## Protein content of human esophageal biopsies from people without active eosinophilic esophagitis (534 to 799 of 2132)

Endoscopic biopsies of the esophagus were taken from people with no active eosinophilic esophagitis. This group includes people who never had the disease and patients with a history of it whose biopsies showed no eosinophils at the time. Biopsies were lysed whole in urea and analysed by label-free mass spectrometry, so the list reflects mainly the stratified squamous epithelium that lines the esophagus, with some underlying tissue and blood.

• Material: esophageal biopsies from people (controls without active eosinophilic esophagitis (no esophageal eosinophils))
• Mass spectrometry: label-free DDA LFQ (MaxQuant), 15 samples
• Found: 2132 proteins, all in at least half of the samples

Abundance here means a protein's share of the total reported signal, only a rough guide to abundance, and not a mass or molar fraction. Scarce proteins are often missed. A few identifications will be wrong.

gene,protein name,share (%),detected in
CFH,Complement factor H,0.017,14/15
NDUFS3,"NADH dehydrogenase [ubiquinone] iron-sulfur protein 3, mitochondrial",0.017,15/15
CMPK1,UMP-CMP kinase,0.017,15/15
ENDOU,Uridylate-specific endoribonuclease,0.017,14/15
SSBP1,"Single-stranded DNA-binding protein, mitochondrial",0.017,15/15
PYM1,Partner of Y14 and mago,0.017,15/15
CANX,Calnexin,0.017,15/15
PARK7,Parkinson disease protein 7,0.017,15/15
RBMX,"RNA-binding motif protein, X chromosome",0.017,15/15
RPL9,Large ribosomal subunit protein uL6,0.017,15/15
TSTD1,Thiosulfate:glutathione sulfurtransferase,0.017,15/15
ABLIM1,Actin-binding LIM protein 1,0.017,15/15
SLC25A11,Mitochondrial 2-oxoglutarate/malate carrier protein,0.017,15/15
TPD52L2,Tumor protein D54,0.017,15/15
FAM25G/FAM25C/FAM25A,Protein FAM25G,0.017,13/15
ILF3,Interleukin enhancer-binding factor 3,0.016,15/15
H1-3,Histone H1.3,0.016,15/15
ATP5PD,"ATP synthase peripheral stalk subunit d, mitochondrial",0.016,15/15
SND1,Staphylococcal nuclease domain-containing protein 1,0.016,15/15
CLTB,Clathrin light chain B,0.016,15/15
COTL1,Coactosin-like protein,0.016,14/15
KHSRP,Far upstream element-binding protein 2,0.016,15/15
TPSAB1/TPSB2,Tryptase alpha/beta-1,0.016,14/15
MAT2B,Methionine adenosyltransferase 2 subunit beta,0.016,14/15
RANBP1,Ran-specific GTPase-activating protein,0.016,15/15
FLNB,Filamin-B,0.016,15/15
ARPC3,Actin-related protein 2/3 complex subunit 3,0.016,15/15
APOH,Beta-2-glycoprotein 1,0.016,15/15
GANAB,Neutral alpha-glucosidase AB,0.016,15/15
TUBA4A,Tubulin alpha-4A chain,0.016,15/15
VCL,Vinculin,0.016,15/15
AHSG,Alpha-2-HS-glycoprotein,0.016,14/15
MTHFD1,"C-1-tetrahydrofolate synthase, cytoplasmic",0.016,15/15
EIF4A3,Eukaryotic initiation factor 4A-III,0.016,15/15
CKAP4,Cytoskeleton-associated protein 4,0.016,15/15
PCMT1,Protein-L-isoaspartate(D-aspartate) O-methyltransferase,0.016,15/15
CSRP1,Cysteine and glycine-rich protein 1,0.016,15/15
B2M,Beta-2-microglobulin,0.016,14/15
FH,"Fumarate hydratase, mitochondrial",0.016,15/15
BAIAP2,BAR/IMD domain-containing adapter protein 2,0.016,15/15
PRKCSH,Glucosidase 2 subunit beta,0.016,15/15
DBI,Acyl-CoA-binding protein,0.016,15/15
PSME2,Proteasome activator complex subunit 2,0.016,15/15
CDV3,Protein CDV3 homolog,0.016,15/15
ANXA3,Annexin A3,0.016,15/15
HSPA2,Heat shock-related 70 kDa protein 2,0.015,15/15
HSPA4,Heat shock 70 kDa protein 4,0.015,15/15
APOC3,Apolipoprotein C-III,0.015,15/15
ESD,S-formylglutathione hydrolase,0.015,15/15
ST13/ST13P4,Hsc70-interacting protein,0.015,15/15
CORO1C,Coronin-1C,0.015,15/15
RAB1B,Ras-related protein Rab-1B,0.015,15/15
PDLIM5,PDZ and LIM domain protein 5,0.015,15/15
HNRNPAB,Heterogeneous nuclear ribonucleoprotein A/B,0.015,15/15
G6PD,Glucose-6-phosphate 1-dehydrogenase,0.015,15/15
SEPTIN7,Septin-7,0.015,15/15
APRT,Adenine phosphoribosyltransferase,0.015,15/15
DYNC1I2,Cytoplasmic dynein 1 intermediate chain 2,0.015,15/15
SARNP,SAP domain-containing ribonucleoprotein,0.015,15/15
GIPC1,PDZ domain-containing protein GIPC1,0.015,15/15
CARHSP1,Calcium-regulated heat-stable protein 1,0.015,15/15
CES1,Liver carboxylesterase 1,0.015,14/15
CYCS,Cytochrome c,0.015,15/15
HNRNPF,Heterogeneous nuclear ribonucleoprotein F,0.015,15/15
APOA4,Apolipoprotein A-IV,0.015,15/15
SET,Protein SET,0.015,15/15
CD44,CD44 antigen,0.015,15/15
RPS9,Small ribosomal subunit protein uS4,0.015,15/15
XRCC1,DNA repair protein XRCC1,0.015,8/15
PDIA4,Protein disulfide-isomerase A4,0.015,15/15
Rac1,Ras-related C3 botulinum toxin substrate 1,0.014,15/15
PDCD4,Programmed cell death protein 4,0.014,15/15
CTSD,Cathepsin D,0.014,15/15
ERP29,Endoplasmic reticulum resident protein 29,0.014,15/15
GARS1,Glycine--tRNA ligase,0.014,15/15
CCT7,T-complex protein 1 subunit eta,0.014,15/15
VAPA,Vesicle-associated membrane protein-associated protein A,0.014,15/15
SUB1,Activated RNA polymerase II transcriptional coactivator p15,0.014,15/15
UGDH,UDP-glucose 6-dehydrogenase,0.014,15/15
DDX3X/DDX3Y,ATP-dependent RNA helicase DDX3X,0.014,15/15
BTF3L4,Transcription factor BTF3 homolog 4,0.014,15/15
TUBB6,Tubulin beta-6 chain,0.014,15/15
ITIH2,Inter-alpha-trypsin inhibitor heavy chain H2,0.014,15/15
TLN1,Talin-1,0.014,15/15
SPTBN2,"Spectrin beta chain, non-erythrocytic 2",0.014,15/15
RAB6A,Ras-related protein Rab-6A,0.014,14/15
RAB14,Ras-related protein Rab-14,0.014,15/15
IL18,Interleukin-18,0.014,15/15
NUTF2,Nuclear transport factor 2,0.014,15/15
GOT1,"Aspartate aminotransferase, cytoplasmic",0.014,15/15
SBSN,Suprabasin,0.014,15/15
PPP2CA,Serine/threonine-protein phosphatase 2A catalytic subunit alpha isoform,0.014,15/15
LIN7C,Protein lin-7 homolog C,0.014,15/15
SLURP1,Secreted Ly-6/uPAR-related protein 1,0.014,11/15
SERPINB13,Serpin B13,0.014,15/15
FKBP3,Peptidyl-prolyl cis-trans isomerase FKBP3,0.014,15/15
EIF3A,Eukaryotic translation initiation factor 3 subunit A,0.014,15/15
CRYZ,Quinone oxidoreductase,0.014,15/15
TOLLIP,Toll-interacting protein,0.014,15/15
MVP,Major vault protein,0.014,15/15
H1-1,Histone H1.1,0.014,15/15
PHAX,Phosphorylated adapter RNA export protein,0.014,10/15
ENSA,Alpha-endosulfine,0.013,15/15
HNRNPA0,Heterogeneous nuclear ribonucleoprotein A0,0.013,15/15
TUBB2A,Tubulin beta-2A chain,0.013,14/15
ATP2A2,Sarcoplasmic/endoplasmic reticulum calcium ATPase 2,0.013,15/15
CTBP1,C-terminal-binding protein 1,0.013,15/15
CALML5,Calmodulin-like protein 5,0.013,15/15
DDAH1,"N(G),N(G)-dimethylarginine dimethylaminohydrolase 1",0.013,15/15
EIF4G1,Eukaryotic translation initiation factor 4 gamma 1,0.013,15/15
A1BG,Alpha-1B-glycoprotein,0.013,15/15
KARS1,Lysine--tRNA ligase,0.013,15/15
HK1,Hexokinase-1,0.013,15/15
TNKS1BP1,182 kDa tankyrase-1-binding protein,0.013,15/15
SPTAN1,"Spectrin alpha chain, non-erythrocytic 1",0.013,15/15
PHPT1,14 kDa phosphohistidine phosphatase,0.013,15/15
PSMD6,26S proteasome non-ATPase regulatory subunit 6,0.013,13/15
SCIN,Scinderin,0.013,15/15
MSN,Moesin,0.013,15/15
PSMA6,Proteasome subunit alpha type-6,0.013,15/15
HNRNPDL,Heterogeneous nuclear ribonucleoprotein D-like,0.013,15/15
RAB1A,Ras-related protein Rab-1A,0.013,15/15
PSMA7,Proteasome subunit alpha type-7,0.013,15/15
RPN1,Dolichyl-diphosphooligosaccharide--protein glycosyltransferase subunit 1,0.013,15/15
C6orf132,Uncharacterized protein C6orf132,0.013,15/15
RPLP2,Large ribosomal subunit protein P2,0.013,15/15
GOT2,"Aspartate aminotransferase, mitochondrial",0.013,15/15
TMEM40,Transmembrane protein 40,0.013,11/15
MATR3,Matrin-3,0.013,15/15
CIRBP,Cold-inducible RNA-binding protein,0.013,15/15
JPT2,Jupiter microtubule associated homolog 2,0.013,15/15
MRPL12,Large ribosomal subunit protein bL12m,0.013,15/15
KLK10,Kallikrein-10,0.013,15/15
MARCKS,Myristoylated alanine-rich C-kinase substrate,0.013,15/15
PDLIM2,PDZ and LIM domain protein 2,0.013,15/15
H1-10,Histone H1.10,0.013,15/15
POF1B,Protein POF1B,0.013,15/15
ARPC2,Actin-related protein 2/3 complex subunit 2,0.013,15/15
HDGF,Hepatoma-derived growth factor,0.013,14/15
RBM14,RNA-binding protein 14,0.013,15/15
rps15a,Small ribosomal subunit protein uS8,0.013,15/15
AKR1C1,Aldo-keto reductase family 1 member C1,0.013,15/15
TWF1,Twinfilin-1,0.012,15/15
LRRFIP1,Leucine-rich repeat flightless-interacting protein 1,0.012,15/15
EDF1,Endothelial differentiation-related factor 1,0.012,15/15
SNRPD3,Small nuclear ribonucleoprotein Sm D3,0.012,13/15
IGLL5/IGLC1,Immunoglobulin lambda-1 light chain,0.012,14/15
ARCN1,Coatomer subunit delta,0.012,15/15
HSD17B10,3-hydroxyacyl-CoA dehydrogenase type-2,0.012,15/15
PFKL,"ATP-dependent 6-phosphofructokinase, liver type",0.012,15/15
ANXA7,Annexin A7,0.012,15/15
CACYBP,Calcyclin-binding protein,0.012,15/15
RTCB,RNA-splicing ligase RtcB homolog,0.012,15/15
Ube2n,Ubiquitin-conjugating enzyme E2 N,0.012,15/15
CRISP3,Cysteine-rich secretory protein 3,0.012,15/15
SLPI,Antileukoproteinase,0.012,15/15
ILF2,Interleukin enhancer-binding factor 2,0.012,15/15
GGCT,Gamma-glutamylcyclotransferase,0.012,14/15
GSPT1/GSPT2,Eukaryotic peptide chain release factor GTP-binding subunit ERF3A,0.012,15/15
PSMA2,Proteasome subunit alpha type-2,0.012,15/15
TPPP3,Tubulin polymerization-promoting protein family member 3,0.012,15/15
LYZ,Lysozyme C,0.012,15/15
PTMS,Parathymosin,0.012,15/15
ADH5,Alcohol dehydrogenase class-3,0.012,15/15
RALY,RNA-binding protein Raly,0.012,15/15
DAZAP1,DAZ-associated protein 1,0.012,14/15
HADH,"Hydroxyacyl-coenzyme A dehydrogenase, mitochondrial",0.012,15/15
HNRNPUL2,Heterogeneous nuclear ribonucleoprotein U-like protein 2,0.012,15/15
COX6A1,"Cytochrome c oxidase subunit 6A1, mitochondrial",0.012,13/15
PSMC6,26S proteasome regulatory subunit 10B,0.012,15/15
PSMC5,26S proteasome regulatory subunit 8,0.012,15/15
ACAT1,"Acetyl-CoA acetyltransferase, mitochondrial",0.012,15/15
HIBCH,"3-hydroxyisobutyryl-CoA hydrolase, mitochondrial",0.012,15/15
PSMC4,26S proteasome regulatory subunit 6B,0.012,15/15
FSCN1,Fascin,0.012,14/15
VPS35,Vacuolar protein sorting-associated protein 35,0.012,15/15
SUGT1,Protein SGT1 homolog,0.012,14/15
IMPDH2,Inosine-5'-monophosphate dehydrogenase 2,0.012,15/15
CRYBG2,Beta/gamma crystallin domain-containing protein 2,0.012,15/15
KPNA4,Importin subunit alpha-3,0.012,15/15
LMNB2,Lamin-B2,0.012,15/15
EFHD2,EF-hand domain-containing protein D2,0.012,15/15
DECR1,"2,4-dienoyl-CoA reductase [(3E)-enoyl-CoA-producing], mitochondrial",0.012,15/15
NSFL1C,NSFL1 cofactor p47,0.012,15/15
RCC2,Protein RCC2,0.012,15/15
PGM1,Phosphoglucomutase-1,0.012,15/15
EIF2S3/EIF2S3B,Eukaryotic translation initiation factor 2 subunit 3,0.012,15/15
ABI1,Abl interactor 1,0.012,15/15
GLO1,Lactoylglutathione lyase,0.012,15/15
GNB1,Guanine nucleotide-binding protein G(I)/G(S)/G(T) subunit beta-1,0.012,15/15
UQCRFS1/UQCRFS1P1,"Cytochrome b-c1 complex subunit Rieske, mitochondrial",0.011,15/15
TXNDC5,Thioredoxin domain-containing protein 5,0.011,15/15
FBL,rRNA 2'-O-methyltransferase fibrillarin,0.011,15/15
DEK,Protein DEK,0.011,15/15
EPS8L2,Epidermal growth factor receptor kinase substrate 8-like protein 2,0.011,15/15
SYNE2,Nesprin-2,0.011,13/15
CORO1A,Coronin-1A,0.011,15/15
UQCRB,Cytochrome b-c1 complex subunit 7,0.011,15/15
ADRM1,Proteasomal ubiquitin receptor ADRM1,0.011,13/15
GATD3,"Glutamine amidotransferase-like class 1 domain-containing protein 3, mitochondrial",0.011,15/15
SRP9,Signal recognition particle 9 kDa protein,0.011,15/15
PRSS27,Serine protease 27,0.011,15/15
PNP,Purine nucleoside phosphorylase,0.011,15/15
NDUFS6,"NADH dehydrogenase [ubiquinone] iron-sulfur protein 6, mitochondrial",0.011,15/15
NDRG2,Protein NDRG2,0.011,15/15
EEA1,Early endosome antigen 1,0.011,15/15
VTN,Vitronectin,0.011,14/15
TMEM43,Transmembrane protein 43,0.011,15/15
CBX3,Chromobox protein homolog 3,0.011,15/15
NAPA,Alpha-soluble NSF attachment protein,0.011,15/15
CAPZA2,F-actin-capping protein subunit alpha-2,0.011,15/15
EPRS1,Bifunctional glutamate/proline--tRNA ligase,0.011,15/15
YARS1,"Tyrosine--tRNA ligase, cytoplasmic",0.011,15/15
MRE11,Double-strand break repair protein MRE11,0.011,9/15
DCN,Decorin,0.011,13/15
CYC1,"Cytochrome c1, heme protein, mitochondrial",0.011,15/15
TP53I3,Quinone oxidoreductase PIG3,0.011,15/15
SORD,Sorbitol dehydrogenase,0.011,15/15
IGKV3-15/IGKV3D-7/IGKV3-7,Immunoglobulin kappa variable 3-15,0.011,9/15
PSMA3,Proteasome subunit alpha type-3,0.011,15/15
UACA,Uveal autoantigen with coiled-coil domains and ankyrin repeats,0.011,13/15
PPP1CA,Serine/threonine-protein phosphatase PP1-alpha catalytic subunit,0.011,15/15
QARS1,Glutamine--tRNA ligase,0.011,15/15
SQOR,"Sulfide:quinone oxidoreductase, mitochondrial",0.011,15/15
TST,Thiosulfate sulfurtransferase,0.011,15/15
SDHB,"Succinate dehydrogenase [ubiquinone] iron-sulfur subunit, mitochondrial",0.011,15/15
VAMP3,Vesicle-associated membrane protein 3,0.011,15/15
ECHS1,"Enoyl-CoA hydratase, mitochondrial",0.011,15/15
BRK1,Protein BRICK1,0.011,15/15
S100A4,Protein S100-A4,0.011,15/15
NDUFA2,NADH dehydrogenase [ubiquinone] 1 alpha subcomplex subunit 2,0.011,15/15
CHTOP,Chromatin target of PRMT1 protein,0.011,15/15
ARAP2,"Arf-GAP with Rho-GAP domain, ANK repeat and PH domain-containing protein 2",0.011,9/15
TMED10,Transmembrane emp24 domain-containing protein 10,0.011,14/15
TYMP,Thymidine phosphorylase,0.011,15/15
PPP1R14B,Protein phosphatase 1 regulatory subunit 14B,0.011,12/15
PMVK,Phosphomevalonate kinase,0.011,15/15
LCP1,Plastin-2,0.01,15/15
PPP1R13L,RelA-associated inhibitor,0.01,15/15
AKR1B10,Aldo-keto reductase family 1 member B10,0.01,15/15
HSD17B12,Very-long-chain 3-oxoacyl-CoA reductase,0.01,15/15
USP5,Ubiquitin carboxyl-terminal hydrolase 5,0.01,15/15
TAX1BP3,Tax1-binding protein 3,0.01,13/15
TOM1,Target of Myb1 membrane trafficking protein,0.01,15/15
NAP1L4,Nucleosome assembly protein 1-like 4,0.01,15/15
DDOST,Dolichyl-diphosphooligosaccharide--protein glycosyltransferase 48 kDa subunit,0.01,15/15
TMPRSS11E,Transmembrane protease serine 11E,0.01,15/15
SERPINA3,Alpha-1-antichymotrypsin,0.01,12/15
MAPK3,Mitogen-activated protein kinase 3,0.01,15/15
SHMT2,"Serine hydroxymethyltransferase, mitochondrial",0.01,15/15
FAM83H,Protein FAM83H,0.01,15/15
EHHADH,Peroxisomal bifunctional enzyme,0.01,12/15
PYGB,"Glycogen phosphorylase, brain form",0.01,14/15
CLINT1,Clathrin interactor 1,0.01,15/15
PGLS,6-phosphogluconolactonase,0.01,15/15
ATP6V1G1,V-type proton ATPase subunit G 1,0.01,15/15
RBM8A,RNA-binding protein 8A,0.01,14/15
SEPTIN2,Septin-2,0.01,15/15
TPP1,Tripeptidyl-peptidase 1,0.0099,15/15
NEBL,Nebulette,0.0099,15/15
CMAS,N-acylneuraminate cytidylyltransferase,0.0099,15/15
EPHX1,Epoxide hydrolase 1,0.0099,15/15
PSMB7,Proteasome subunit beta type-7,0.0098,14/15
LAP3,Cytosol aminopeptidase,0.0098,15/15
PCNA,Proliferating cell nuclear antigen,0.0098,15/15
PFKP,"ATP-dependent 6-phosphofructokinase, platelet type",0.0098,15/15